# Docosapentaenoic acid

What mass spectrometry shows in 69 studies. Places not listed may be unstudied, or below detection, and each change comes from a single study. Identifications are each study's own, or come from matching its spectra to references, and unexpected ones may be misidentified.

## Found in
• blood plasma (Homo sapiens): 12 studies
• blood serum (Homo sapiens): 7 studies
• feces (Homo sapiens): 5 studies
• blood plasma (Mus musculus): 5 studies
• blood serum (Mus musculus): 4 studies
• cecal contents (Mus musculus): 3 studies
• feces (Mus musculus): 3 studies
• liver (Mus musculus): 3 studies
• blood (Homo sapiens): 2 studies
• A375 cells (Homo sapiens): 2 studies
• red blood cells (Homo sapiens): 2 studies
• heart (Mus musculus): 2 studies
• kidney (Mus musculus): 2 studies
• colon (Mus musculus): 2 studies
• spleen (Mus musculus): 2 studies
• bone marrow-derived macrophages (Mus musculus): 2 studies
• feces (microbial community with Homo sapiens): 2 studies
• larva (Danio rerio): 1 study
• fibroblasts (Homo sapiens): 1 study
• platelets (Homo sapiens): 1 study
• induced neurons (Homo sapiens): 1 study
• saliva (Homo sapiens): 1 study
• thyroid (Homo sapiens): 1 study
• cerebrospinal fluid (Homo sapiens): 1 study
• A375-VR cells (Homo sapiens): 1 study
• red blood cells (Homo sapiens with Babesia divergens): 1 study
• urine (Homo sapiens): 1 study
• blood plasma (Macaca mulatta): 1 study
• kidney cortex (Mus musculus): 1 study
• skeletal muscle (Mus musculus): 1 study
• soft tissue sarcoma (Mus musculus): 1 study
• NIH-3T3 cells (Mus musculus): 1 study
• red blood cells (Mus musculus): 1 study
• duodenum (Mus musculus): 1 study
• brain (Mus musculus): 1 study
• lung (Mus musculus): 1 study
• skeletal muscle (tibialis anterior) (Mus musculus): 1 study
• skeletal muscle (upper arm) (Mus musculus): 1 study
• blood CD8+ T cells (Mus musculus): 1 study
• spleen and lymph node CD8+ T cells (Mus musculus): 1 study
• hippocampus (Mus musculus): 1 study
• peripheral blood mononuclear cells (Mus musculus): 1 study
• spleen macrophages (Mus musculus): 1 study
• liver macrophages (Mus musculus): 1 study
• CD8 CAR-T cells (Mus musculus): 1 study
• cecal contents (Mus musculus with Tritrichomonas musculis): 1 study
• cecum (Mus musculus): 1 study
• cecum (Mus musculus with Tritrichomonas musculis): 1 study
• blood serum (Mus musculus with Tritrichomonas musculis): 1 study
• feces (Mus musculus with Limosilactobacillus reuteri): 1 study
• bone marrow-derived macrophages (Mus musculus with Escherichia coli): 1 study
• blood plasma (Rattus norvegicus): 1 study
• blood plasma (Sorex araneus): 1 study
• blood plasma (Sus scrofa): 1 study
• feces (microbial community with Mus musculus): 1 study

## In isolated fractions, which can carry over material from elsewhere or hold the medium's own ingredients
• induced neural stem cells, culture medium (Homo sapiens): 1 study
• bone marrow-derived macrophages, culture medium (Mus musculus): 1 study

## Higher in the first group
• vemurafenib-resistant vs parental, in human A375 melanoma cells: 6.3× (n=4)
• EPA-FFA vs control diet, in blood plasma of male F344 Pirc rats: 2.9× (n=7)
• low-dose TP-252 vs control diet, in blood plasma of male F344 Pirc rats: 2.7× (n=7)
• high-dose TP-252 vs control diet, in blood plasma of male F344 Pirc rats: 1.8× (n=7)
• high-dose TP-252 plus naproxen vs control diet, in blood plasma of male F344 Pirc rats: 2.1× (n=7)
• immediately after race walking vs before exercise, in serum of male student race walkers: 1.6× (n=19)
• immediately after race walk vs before race walk, in serum of male student race-walking athletes: 2.1× (n=19)
• SACM (1%, 3 h) vs untreated, wild type, in supernatants of polarized bone marrow-derived macrophages from female mice (polarization phenotype not specified per column): 37× (n=4)
• SACM (1%, 3 h) vs untreated, wild type, in supernatants of polarized bone marrow-derived macrophages from male mice (polarization phenotype not specified per column): 37× (n=5)
• EPA-FFA vs control diet, in tumor-adjacent normal colon of male F344 Pirc rats: 3.8× (n=7)
• low-dose TP-252 vs control diet, in tumor-adjacent normal colon of male F344 Pirc rats: 3.4× (n=7)
• high-dose TP-252 vs control diet, in tumor-adjacent normal colon of male F344 Pirc rats: 5.5× (n=7)
• Crohn's disease vs non-IBD controls, in human stool samples: 7.9× (n=56)
• ulcerative colitis vs non-IBD controls, in human stool samples: 3.4× (n=56)
• exclusive enteral nutrition diet vs omnivore diet, in stool of healthy adult volunteers: 2.1× (n=10)
• 8 Gy irradiation vs not irradiated, both after iron dextran infusion, in stool of mice: 3.7× (n=5)
• 11 Gy irradiation vs not irradiated, both after iron dextran infusion, in stool of mice: 5.9× (n=5)
• age 2 months vs birth, in feces of infants and young children: 4.2× (n=40)
• age 6 months vs birth, in feces of infants and young children: 3.6× (n=40)
• specific-pathogen-free microbiota vs germ-free, in feces of adult C57BL/6 mice: 2× (n=6)
• 9 Gy irradiation vs not irradiated, both iron-infused, in spleen of mice: 1.5× (n=5)
• 10 Gy irradiation vs not irradiated, both iron-infused, in spleen of mice: 1.7× (n=5)
• 11 Gy irradiation vs not irradiated, both iron-infused, in spleen of mice: 1.8× (n=5)
• Hürthle cell tumor vs normal thyroid, in oncocytic (Hürthle cell) thyroid tumor tissue from people vs normal thyroid tissue from people: 3× (n=18)

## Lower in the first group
• DCBI injury and hemorrhagic shock vs sham, 120 min after end of shock, in plasma of male Yorkshire swine: 2× (n=5)
• high-fat diet (placebo water) vs chow diet, in cecal contents of 129S1/SvImJ mice: 3.1× (n=4)
• high-fat diet (placebo water) vs chow diet, in cecal contents of 129S6/SvEvTac mice: 7.2× (n=4)
• metronidazole vs placebo, both on high-fat diet, in cecal contents of 129S1/SvImJ mice: 3.6× (n=4)
• vancomycin vs placebo, both on high-fat diet, in cecal contents of 129S1/SvImJ mice: 5.9× (n=4)
• metronidazole vs placebo, both on high-fat diet, in cecal contents of C57BL/6J mice: 3.5× (n=4)
• 129S1 vs C57BL/6J, in cecal contents of male 129S1 mice fed a high-fat diet vs cecal contents of male C57BL/6J mice fed a high-fat diet: 3.4× (n=6)
• 129S6 vs C57BL/6J, in cecal contents of male 129S6 mice fed a high-fat diet vs cecal contents of male C57BL/6J mice fed a high-fat diet: 3.7× (n=6)
• high-fat diet vs low-fat diet, in wild type, in colon of female mice: 10× (n=8)
• vegan diet vs omnivore diet, in stool of healthy adult volunteers: 4.8× (n=8)
• progressive multiple sclerosis vs age-matched control, in conditioned culture medium of human directly induced neural stem cells derived from fibroblasts: 12× (n=3)

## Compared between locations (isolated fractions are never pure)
• portal vein plasma vs cardiac plasma, both on chow diet, in Mus musculus blood plasma: 2.6× lower (n=8)